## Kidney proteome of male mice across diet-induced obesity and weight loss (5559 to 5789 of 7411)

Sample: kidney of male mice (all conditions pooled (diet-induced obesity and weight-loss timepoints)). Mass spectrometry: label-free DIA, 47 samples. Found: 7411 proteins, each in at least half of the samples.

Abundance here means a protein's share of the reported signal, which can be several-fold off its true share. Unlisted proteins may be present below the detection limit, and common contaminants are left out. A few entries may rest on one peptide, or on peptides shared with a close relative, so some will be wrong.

5559. Stk11 – Serine/threonine-protein kinase STK11	5.5 ppm
5560. Bloc1s3 – Biogenesis of lysosome-related organelles complex 1 subunit 3	5.5 ppm
5561. Foxk1 – Forkhead box protein K1	5.5 ppm
5562. Chka – Choline kinase alpha	5.5 ppm, detected in 45 of 47
5563. Ddx18 – ATP-dependent RNA helicase DDX18	5.5 ppm
5564. Polb – DNA polymerase beta	5.5 ppm
5565. Phaf1 – Phagosome assembly factor 1	5.5 ppm, detected in 41 of 47
5566. Nol7 – U3 small nucleolar RNA-associated protein NOL7	5.5 ppm, detected in 37 of 47
5567. St8sia6 – Alpha-2,8-sialyltransferase 8F	5.5 ppm, detected in 31 of 47
5568. Mapk12 – Mitogen-activated protein kinase 12	5.5 ppm
5569. Stambp – STAM-binding protein	5.5 ppm
5570. Cybb – NADPH oxidase 2	5.5 ppm
5571. Pde1a – Dual specificity calcium/calmodulin-dependent 3',5'-cyclic nucleotide phosphodiesterase 1A	5.5 ppm
5572. Dennd6a – Protein DENND6A	5.5 ppm
5573. Gys2 – Glycogen [starch] synthase, liver	5.5 ppm
5574. Dstyk – Dual serine/threonine and tyrosine protein kinase	5.5 ppm, detected in 43 of 47
5575. Exosc1 – Exosome complex component CSL4	5.5 ppm
5576. Mlxipl – Carbohydrate-responsive element-binding protein	5.5 ppm
5577. Oas1a – 2'-5'-oligoadenylate synthase 1A	5.5 ppm
5578. Arhgef18 – Rho guanine nucleotide exchange factor 18	5.5 ppm
5579. Tubb4a – Tubulin beta-4A chain	5.5 ppm
5580. Nfix – Nuclear factor 1 X-type	5.5 ppm
5581. Pcmtd2 – Protein-L-isoaspartate O-methyltransferase domain-containing protein 2	5.5 ppm
5582. Tmem260 – Protein O-mannosyl-transferase TMEM260	5.5 ppm
5583. Rpp30 – Ribonuclease P protein subunit p30	5.5 ppm
5584. Daglb – Diacylglycerol lipase-beta	5.5 ppm
5585. Plekho2 – Pleckstrin homology domain-containing family O member 2	5.5 ppm
5586. Mst1r – Macrophage-stimulating protein receptor	5.5 ppm, detected in 42 of 47
5587. Kifc3 – Kinesin-like protein KIFC3	5.5 ppm
5588. Cldn4 – Claudin-4	5.5 ppm, detected in 42 of 47
5589. Tmem129 – E3 ubiquitin-protein ligase TM129	5.5 ppm, detected in 46 of 47
5590. Heatr6 – HEAT repeat-containing protein 6	5.5 ppm
5591. Baiap2l2 – BAR/IMD domain-containing adapter protein 2-like 2	5.5 ppm
5592. Carnmt1 – Carnosine N-methyltransferase	5.5 ppm
5593. Naa80 – N-alpha-acetyltransferase 80	5.4 ppm, detected in 45 of 47
5594. Zc2hc1a – Zinc finger C2HC domain-containing protein 1A	5.4 ppm
5595. Rfc2 – Replication factor C subunit 2	5.4 ppm
5596. Ireb2 – Iron-responsive element-binding protein 2	5.4 ppm
5597. Get1 – Guided entry of tail-anchored proteins factor 1	5.4 ppm
5598. Nsun4 – 5-cytosine rRNA methyltransferase NSUN4	5.4 ppm, detected in 46 of 47
5599. Adtrp – Androgen-dependent TFPI-regulating protein	5.4 ppm, detected in 45 of 47
5600. Tspan33 – Tetraspanin-33	5.4 ppm
5601. Mpeg1 – Macrophage-expressed gene 1 protein	5.4 ppm, detected in 46 of 47
5602. Egln1 – Egl nine homolog 1	5.4 ppm
5603. Rab11fip4 – Rab11 family-interacting protein 4	5.4 ppm, detected in 45 of 47
5604. Tjp3 – Tight junction protein ZO-3	5.4 ppm
5605. Wdr72 – WD repeat-containing protein 72	5.4 ppm
5606. Dis3l – DIS3-like exonuclease 1	5.4 ppm, detected in 38 of 47
5607. Evi5 – Ecotropic viral integration site 5 protein	5.4 ppm
5608. Dnaaf5 – Dynein axonemal assembly factor 5	5.4 ppm
5609. Ift22 – Intraflagellar transport protein 22 homolog	5.4 ppm
5610. Ttc27 – Tetratricopeptide repeat protein 27	5.4 ppm
5611. Agap1 – Arf-GAP with GTPase, ANK repeat and PH domain-containing protein 1	5.4 ppm
5612. Mtmr1 – Phosphatidylinositol-3-phosphate phosphatase MTMR1	5.4 ppm
5613. Tnc – Tenascin	5.4 ppm
5614. Rhoc – Rho-related GTP-binding protein RhoC	5.4 ppm, detected in 27 of 47
5615. Mfsd5 – Molybdate-anion transporter	5.4 ppm, detected in 46 of 47
5616. Pcid2 – PCI domain-containing protein 2	5.4 ppm
5617. Rpl7l1 – Large ribosomal subunit protein uL30-like 1	5.4 ppm
5618. Wdr6 – tRNA (34-2'-O)-methyltransferase regulator WDR6	5.4 ppm
5619. Ctc1 – CST complex subunit CTC1	5.4 ppm
5620. Bloc1s6 – Biogenesis of lysosome-related organelles complex 1 subunit 6	5.4 ppm
5621. Ca5a – Carbonic anhydrase 5A, mitochondrial	5.4 ppm
5622. Lemd3 – Inner nuclear membrane protein Man1	5.4 ppm
5623. Usp16 – Ubiquitin carboxyl-terminal hydrolase 16	5.4 ppm
5624. Ilkap – Integrin-linked kinase-associated serine/threonine phosphatase 2C	5.3 ppm
5625. D8Ertd738e – Leydig cell tumor 10 kDa protein homolog	5.3 ppm
5626. Imp3 – U3 small nucleolar ribonucleoprotein protein IMP3	5.3 ppm, detected in 30 of 47
5627. Trip4 – Activating signal cointegrator 1	5.3 ppm
5628. Gpr61 – G-protein coupled receptor 61	5.3 ppm, detected in 30 of 47
5629. Ncam1 – Neural cell adhesion molecule 1	5.3 ppm
5630. Fam135a – Protein FAM135A	5.3 ppm, detected in 39 of 47
5631. Mcm7 – DNA replication licensing factor MCM7	5.3 ppm, detected in 46 of 47
5632. Nus1 – Dehydrodolichyl diphosphate synthase complex subunit Nus1	5.3 ppm
5633. Keap1 – Kelch-like ECH-associated protein 1	5.3 ppm
5634. Sufu – Suppressor of fused homolog	5.3 ppm, detected in 46 of 47
5635. Pde4dip – Myomegalin	5.3 ppm
5636. Aldh1l2 – Mitochondrial 10-formyltetrahydrofolate dehydrogenase	5.3 ppm
5637. Rufy2 – RUN and FYVE domain-containing protein 2	5.3 ppm
5638. Coil – Coilin	5.3 ppm
5639. Pip5k1a – Phosphatidylinositol 4-phosphate 5-kinase type-1 alpha	5.3 ppm
5640. Ppie – Peptidyl-prolyl cis-trans isomerase E	5.3 ppm
5641. Qtrt2 – Queuine tRNA-ribosyltransferase accessory subunit 2	5.3 ppm
5642. Cdk18 – Cyclin-dependent kinase 18	5.3 ppm
5643. Dock6 – Dedicator of cytokinesis protein 6	5.3 ppm
5644. Mrto4 – mRNA turnover protein 4 homolog	5.3 ppm
5645. Arhgap26 – Rho GTPase-activating protein 26	5.3 ppm
5646. Lzts3 – Leucine zipper putative tumor suppressor 3	5.3 ppm
5647. Myd88 – Myeloid differentiation primary response protein MyD88	5.3 ppm
5648. P01786 – Ig heavy chain V region MOPC 47A	5.3 ppm, detected in 45 of 47
5649. Pacs2 – Phosphofurin acidic cluster sorting protein 2	5.3 ppm
5650. Srd5a3 – Polyprenal reductase	5.3 ppm
5651. Polrmt – DNA-directed RNA polymerase, mitochondrial	5.3 ppm
5652. Mcm3ap – Germinal-center associated nuclear protein	5.3 ppm
5653. Dlg3 – Disks large homolog 3	5.3 ppm
5654. Cib1 – Calcium and integrin-binding protein 1	5.3 ppm
5655. Tapbp – Tapasin	5.3 ppm
5656. Fbln1 – Fibulin-1	5.3 ppm
5657. Dennd1a – DENN domain-containing protein 1A	5.2 ppm
5658. Bcl2a1 – Bcl-2-related protein A1	5.2 ppm, detected in 31 of 47
5659. Efemp2 – EGF-containing fibulin-like extracellular matrix protein 2	5.2 ppm
5660. Saal1 – Protein SAAL1	5.2 ppm
5661. Bysl – Bystin	5.2 ppm
5662. Golt1a – Vesicle transport protein GOT1A	5.2 ppm
5663. Mob3a/Mob3b – MOB kinase activator 3A	5.2 ppm, detected in 39 of 47
5664. IntS13 – Integrator complex subunit 13	5.2 ppm
5665. Dtnbp1 – Dysbindin	5.2 ppm
5666. Atp9a – Probable phospholipid-transporting ATPase IIA	5.2 ppm
5667. Bicd2 – Protein bicaudal D homolog 2	5.2 ppm
5668. Rint1 – RAD50-interacting protein 1	5.2 ppm
5669. Sbno1 – Protein strawberry notch homolog 1	5.2 ppm
5670. Usp6nl – USP6 N-terminal-like protein	5.2 ppm, detected in 46 of 47
5671. Hdac10 – Polyamine deacetylase HDAC10	5.2 ppm
5672. Nbeal2 – Neurobeachin-like protein 2	5.2 ppm
5673. Wwp2 – NEDD4-like E3 ubiquitin-protein ligase WWP2	5.2 ppm
5674. Ythdc2 – 3'-5' RNA helicase YTHDC2	5.2 ppm
5675. Mcrip1 – Mapk-regulated corepressor-interacting protein 1	5.2 ppm, detected in 30 of 47
5676. Afap1 – Actin filament-associated protein 1	5.2 ppm
5677. Ilrun – Protein ILRUN	5.2 ppm
5678. Extl2 – Exostosin-like 2	5.2 ppm
5679. Pld4 – 5'-3' exonuclease PLD4	5.2 ppm
5680. Dnajc24 – DnaJ homolog subfamily C member 24	5.2 ppm, detected in 46 of 47
5681. Ncor1 – Nuclear receptor corepressor 1	5.2 ppm
5682. Ppp1r10 – Serine/threonine-protein phosphatase 1 regulatory subunit 10	5.1 ppm
5683. Ccni – Cyclin-I	5.1 ppm, detected in 32 of 47
5684. Dhrsx – Polyprenol dehydrogenase	5.1 ppm
5685. Plod3 – Multifunctional procollagen lysine hydroxylase and glycosyltransferase LH3	5.1 ppm
5686. Mras – Ras-related protein M-Ras	5.1 ppm
5687. Cdk12 – Cyclin-dependent kinase 12	5.1 ppm
5688. Prmt3 – Protein arginine N-methyltransferase 3	5.1 ppm
5689. Pla2g4a – Cytosolic phospholipase A2	5.1 ppm
5690. Ift46 – Intraflagellar transport protein 46 homolog	5.1 ppm
5691. Inppl1 – Phosphatidylinositol 3,4,5-trisphosphate 5-phosphatase 2	5.1 ppm
5692. Bcl10 – B-cell lymphoma/leukemia 10	5.1 ppm, detected in 46 of 47
5693. Npr3 – Atrial natriuretic peptide receptor 3	5.1 ppm
5694. Pcnp – PEST proteolytic signal-containing nuclear protein	5.1 ppm
5695. Wdr12 – Ribosome biogenesis protein WDR12	5.1 ppm
5696. Slc35e3 – Solute carrier family 35 member E3	5.1 ppm
5697. Rabep1 – Rab GTPase-binding effector protein 1	5.1 ppm
5698. Rps6kb2 – Ribosomal protein S6 kinase beta-2	5.1 ppm, detected in 43 of 47
5699. Pomgnt1 – Protein O-linked-mannose beta-1,2-N-acetylglucosaminyltransferase 1	5.1 ppm, detected in 35 of 47
5700. Gpr107 – Protein GPR107	5.1 ppm
5701. Prkag2 – 5'-AMP-activated protein kinase subunit gamma-2	5.1 ppm
5702. Mtarc1 – Mitochondrial amidoxime-reducing component 1	5.1 ppm, detected in 26 of 47
5703. Ltc4s – Leukotriene C4 synthase	5.1 ppm, detected in 37 of 47
5704. Yipf6 – Protein YIPF6	5.1 ppm
5705. Togaram1 – TOG array regulator of axonemal microtubules protein 1	5.1 ppm, detected in 26 of 47
5706. Art4 – Ecto-ADP-ribosyltransferase 4	5.1 ppm
5707. Rbms2 – RNA-binding motif, single-stranded-interacting protein 2	5.1 ppm, detected in 46 of 47
5708. Hpgd – 15-hydroxyprostaglandin dehydrogenase [NAD(+)]	5.1 ppm, detected in 46 of 47
5709. Csnk1g1 – Casein kinase I isoform gamma-1	5.1 ppm, detected in 46 of 47
5710. Rngtt – mRNA-capping enzyme	5.1 ppm
5711. Alg1 – Chitobiosyldiphosphodolichol beta-mannosyltransferase	5.1 ppm, detected in 45 of 47
5712. Glmn – Glomulin	5.1 ppm
5713. Taf9b – Transcription initiation factor TFIID subunit 9B	5.1 ppm
5714. Hcls1 – Hematopoietic lineage cell-specific protein	5.1 ppm
5715. Proc – Vitamin K-dependent protein C	5.1 ppm
5716. Etv6 – Transcription factor ETV6	5 ppm
5717. Mfsd3 – Major facilitator superfamily domain-containing protein 3	5 ppm
5718. Tmf1 – TATA element modulatory factor	5 ppm
5719. Gpld1 – Phosphatidylinositol-glycan-specific phospholipase D	5 ppm
5720. Arhgap32 – Rho GTPase-activating protein 32	5 ppm
5721. Sbf2 – Myotubularin-related protein 13	5 ppm
5722. Qpctl – Glutaminyl-peptide cyclotransferase-like protein	5 ppm, detected in 32 of 47
5723. Maf1 – Repressor of RNA polymerase III transcription MAF1 homolog	5 ppm
5724. Atp1b2 – Sodium/potassium-transporting ATPase subunit beta-2	5 ppm
5725. Bnip2 – BCL2/adenovirus E1B 19 kDa protein-interacting protein 2	5 ppm
5726. Tmem87a – Transmembrane protein 87A	5 ppm
5727. Gtf2f1 – General transcription factor IIF subunit 1	5 ppm
5728. Klkb1 – Plasma kallikrein	5 ppm
5729. Tbl3 – Transducin beta-like protein 3	5 ppm
5730. Ncdn – Neurochondrin	5 ppm
5731. Fen1 – Flap endonuclease 1	5 ppm
5732. Pmvk – Phosphomevalonate kinase	5 ppm
5733. Mre11 – Double-strand break repair protein MRE11	5 ppm
5734. Bloc1s4 – Biogenesis of lysosome-related organelles complex 1 subunit 4	5 ppm
5735. Ankrd13d – Ankyrin repeat domain-containing protein 13D	5 ppm
5736. Rin2 – Ras and Rab interactor 2	5 ppm, detected in 43 of 47
5737. Fgfr1op2 – FGFR1 oncogene partner 2 homolog	5 ppm, detected in 46 of 47
5738. Dcun1d5 – DCN1-like protein 5	5 ppm
5739. Dtx3l – E3 ubiquitin-protein ligase DTX3L	5 ppm
5740. Btbd16 – BTB/POZ domain-containing protein 16	5 ppm, detected in 34 of 47
5741. Otud7b – OTU domain-containing protein 7B	5 ppm
5742. Camsap1 – Calmodulin-regulated spectrin-associated protein 1	4.9 ppm
5743. Inpp5j – Phosphatidylinositol 4,5-bisphosphate 5-phosphatase A	4.9 ppm
5744. Ggcx – Vitamin K-dependent gamma-carboxylase	4.9 ppm
5745. Arhgap12 – Rho GTPase-activating protein 12	4.9 ppm
5746. Camp – Cathelicidin antimicrobial peptide	4.9 ppm, detected in 43 of 47
5747. Mier1 – Mesoderm induction early response protein 1	4.9 ppm, detected in 45 of 47
5748. Wdr35 – WD repeat-containing protein 35	4.9 ppm
5749. Smg5 – Nonsense-mediated mRNA decay factor SMG5	4.9 ppm, detected in 41 of 47
5750. Nfkb2 – Nuclear factor NF-kappa-B p100 subunit	4.9 ppm
5751. Rnf20 – E3 ubiquitin-protein ligase BRE1A	4.9 ppm
5752. Jmjd8 – JmjC domain-containing protein 8	4.9 ppm
5753. Nrip2 – Nuclear receptor-interacting protein 2	4.9 ppm, detected in 44 of 47
5754. Q99KU6 – Bombesin receptor-activated protein C6orf89 homolog	4.9 ppm, detected in 46 of 47
5755. Stard4 – StAR-related lipid transfer protein 4	4.9 ppm
5756. Pdk4 – [Pyruvate dehydrogenase (acetyl-transferring)] kinase isozyme 4, mitochondrial	4.9 ppm, detected in 46 of 47
5757. Pbrm1 – Protein polybromo-1	4.9 ppm
5758. Or8g18 – Olfactory receptor 8G18	4.9 ppm, detected in 41 of 47
5759. Daam1 – Disheveled-associated activator of morphogenesis 1	4.9 ppm
5760. Morf4l1 – Mortality factor 4-like protein 1	4.9 ppm
5761. Rrp12 – RRP12-like protein	4.9 ppm
5762. Whr1 – Winged helix repair factor 1	4.9 ppm
5763. Lbp – Lipopolysaccharide-binding protein	4.9 ppm, detected in 44 of 47
5764. Slc12a4 – Solute carrier family 12 member 4	4.9 ppm
5765. Nr3c1 – Glucocorticoid receptor	4.9 ppm
5766. Kif1b – Kinesin-like protein KIF1B	4.9 ppm
5767. Clec2g – C-type lectin domain family 2 member G	4.9 ppm, detected in 33 of 47
5768. Xrn1 – 5'-3' exoribonuclease 1	4.8 ppm
5769. Fam219b – Protein FAM219B	4.8 ppm, detected in 46 of 47
5770. Acbd6 – Acyl-CoA-binding domain-containing protein 6	4.8 ppm
5771. Ppil2 – RING-type E3 ubiquitin-protein ligase PPIL2	4.8 ppm
5772. Siae – Sialate O-acetylesterase	4.8 ppm
5773. Gin1 – Gypsy retrotransposon integrase-like protein 1	4.8 ppm, detected in 39 of 47
5774. Trmt61a – tRNA (adenine(58)-N(1))-methyltransferase catalytic subunit TRMT61A	4.8 ppm
5775. Itih3 – Inter-alpha-trypsin inhibitor heavy chain H3	4.8 ppm
5776. P01636 – Ig kappa chain V-V region MOPC 149	4.8 ppm, detected in 44 of 47
5777. Slc5a6 – Sodium-dependent multivitamin transporter	4.8 ppm
5778. Cfap36 – Cilia- and flagella-associated protein 36	4.8 ppm
5779. Magi2 – Membrane-associated guanylate kinase, WW and PDZ domain-containing protein 2	4.8 ppm
5780. Ssh1 – Protein phosphatase Slingshot homolog 1	4.8 ppm
5781. Rspry1 – RING finger and SPRY domain-containing protein 1	4.8 ppm
5782. Gcc1 – GRIP and coiled-coil domain-containing protein 1	4.8 ppm, detected in 45 of 47
5783. Tm7sf3 – Transmembrane 7 superfamily member 3	4.8 ppm
5784. Tor3a – Torsin-3A	4.8 ppm, detected in 39 of 47
5785. Dnmt1 – DNA (cytosine-5)-methyltransferase 1	4.8 ppm
5786. Skt – Sickle tail protein	4.8 ppm
5787. Crlf3 – Cytokine receptor-like factor 3	4.8 ppm, detected in 46 of 47
5788. Bok – Bcl-2-related ovarian killer protein	4.8 ppm
5789. Immp2l – Mitochondrial inner membrane protease subunit 2	4.8 ppm, detected in 44 of 47